# Saccharomyces cerevisiae SPT3 (SAGA complex subunit SPT3) [P06844]

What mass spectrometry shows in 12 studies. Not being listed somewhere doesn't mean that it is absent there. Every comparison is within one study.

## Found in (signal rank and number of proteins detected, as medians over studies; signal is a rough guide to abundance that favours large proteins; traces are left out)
- cultured cells; no. 2600 of 4200 (9 studies, middle half 2100 to 2700)

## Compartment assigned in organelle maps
- nucleus; yeast cells

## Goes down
- Zeocin vs untreated, in wild-type cells — chromatin fraction of alpha-factor G1-arrested Saccharomyces cerevisiae cells — 1.3x (n=3)

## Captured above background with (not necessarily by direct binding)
- EWS::FLI1-expressing cells vs empty plasmid cells, anti-EWSR1 pull-down — anti-EWSR1 immunoprecipitates from Saccharomyces cerevisiae cells — 2.2x (n=3)